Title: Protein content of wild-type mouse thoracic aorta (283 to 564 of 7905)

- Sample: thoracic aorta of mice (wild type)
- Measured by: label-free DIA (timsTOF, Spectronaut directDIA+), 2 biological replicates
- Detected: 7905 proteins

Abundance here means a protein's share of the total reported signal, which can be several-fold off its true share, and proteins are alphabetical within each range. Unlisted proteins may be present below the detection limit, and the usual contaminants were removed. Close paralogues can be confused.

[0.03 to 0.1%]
- Acadvl
- Acsl1
- Actn2
- Adh5
- Ahcy
- Ak1
- Aldh6a1
- Aldh7a1
- Anp32a
- Anpep
- Anxa7
- Ap2a1
- Ap2b1
- Ap2m1
- Apoe
- Apoh
- Arf1
- Arf4
- Arl6ip5
- Arpc1b
- Arpc4
- Atp2b1
- Atp2b4
- Atp5mg
- Atp5pb
- Cacna2d1
- Calu
- Camk2d
- Camk2g
- Cand1
- Canx
- Capg
- Cav2
- Cavin2
- Cct3
- Cct4
- Cd34
- Cd36
- Cd81
- Cd9
- Cdc42
- Ces1c
- Cfl2
- Cilp2
- Ckm
- Ckmt2
- Clu
- Cnn2
- Col11a1
- Col3a1
- Col4a5
- Col4a6
- Col5a1
- Comp
- Coro1b
- Cox4i1
- Cox6c
- Cpa3
- Crip2
- Cspg4
- Ctsb
- Ctsd
- Cycs
- Ddost
- Ddx5
- Decr1
- Dlat
- Dld
- Dmd
- Dpep1
- Dync1h1
- Echs1
- Eef1g
- Ehd3
- Ehd4
- Eif5a
- Emilin1
- Eml1
- Enah
- Endod1
- Eno2
- Entpd1
- Entpd2
- Esd
- Esyt1
- Esyt2
- Fasn
- Fbln2
- Fh
- Fkbp1a
- Fkbp3
- Gdi1
- Gnb1
- Got1
- Gpx1
- Gstp1
- H1-2
- H1-5
- H2az1/H2az2
- Hadh
- Hapln1
- Hk1
- Hnrnpc
- Hnrnpd
- Hnrnph1
- Hnrnpk
- Hnrnpl
- Hp1bp3
- Hpx
- Hsd17b10
- Hspa2
- Hspa4
- Hspa9
- Htra1
- Idh1
- Idh3a
- Idh3b
- Idh3g
- Igfbp7
- Ighg2b
- Ighg2c
- Igkc
- Igkv4-61
- Immt
- Impa1
- Insrr
- Iqgap1
- Itgav
- Itih1
- Ivd
- Lama4
- Lama5
- Ldb3
- Lims1
- Lmnb1
- Lrp1
- Lrrc17
- Lta4h
- Ltbp1
- Ltbp2
- Macroh2a1
- Macroh2a2
- Maob
- Mgp
- Mtap
- Mtch2
- Mtco2
- Myadm
- Mybpc3
- Myl7
- Ncl
- Ndufs1
- Ndufv1
- Niban1
- Nid1
- Nid2
- Nme1nme2
- Nono
- Npm1
- Oat
- Ogdh
- P4hb
- Pcbp1
- Pcbp2
- Pdia4
- Pdlim3
- Pdlim5
- Pebp1
- Pfkm
- Pfkp
- Pgd
- Phb2
- Plec
- Plin4
- Ppp1r12a
- Ppp1r12b
- Ppp2r1a
- Psma1
- Psma4
- Psma6
- Psma7
- Ptma
- Ptms
- Pura
- Pygb
- Pzp
- Rab2b
- Rab5c
- Rab6a
- Rab7a
- Rack1
- Rbp1
- Reep5
- Rhoc
- Rpl10
- Rpl10a
- Rpl11
- Rpl13
- Rpl14
- Rpl15
- Rpl18
- Rpl22
- Rpl23
- Rpl23a
- Rpl24
- Rpl26
- Rpl27
- Rpl27a
- Rpl28
- Rpl3
- Rpl30
- Rpl34
- Rpl4
- Rpl5
- Rpl6
- Rpl7
- Rpl7a
- Rpl8
- Rplp0
- Rpn1
- Rps11
- Rps13
- Rps14
- Rps15a
- Rps18
- Rps2
- Rps20
- Rps25
- Rps29
- Rps3a
- Rps4x
- Rps5
- Rps6
- Rps7
- Rps8
- Rps9
- Rtn3
- Rtn4
- S100a11
- Sdha
- Sdhb
- Selenbp1
- Septin1
- Septin2
- Septin7
- Serpina3k
- Serpina3n
- Sfxn3
- Sgcb
- Sgcd
- Slc25a11
- Sntb2
- Sorbs1
- Sorbs2
- Sost
- Spen
- Spr
- Sptan1
- Sptbn1
- Srsf3
- Stip1
- Sucla2
- Suclg1
- Taldo1
- Tgfbi
- Thbs1
- Thsd4
- Tmem43
- Tmt1a
- Tnni3
- Tnnt2
- Tnxb
- Tpm4
- Tppp3
- Trap1
- Tubb3
- Txn
- Uba1
- Vasp
- Vtn
- Ywhag
- Zyx